## Ethyl caffeate

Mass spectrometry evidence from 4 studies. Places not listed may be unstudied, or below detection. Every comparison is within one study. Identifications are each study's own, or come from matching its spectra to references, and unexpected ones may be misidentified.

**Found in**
- flower (Lavandula angustifolia) | 1 study
- whole plant (Leonurus japonicus) | 1 study
- herb (Salvia officinalis) | 1 study
- herb (Salvia rosmarinus) | 1 study
- seedling (Solanum lycopersicum) | 1 study
- white wine (Vitis vinifera) | 1 study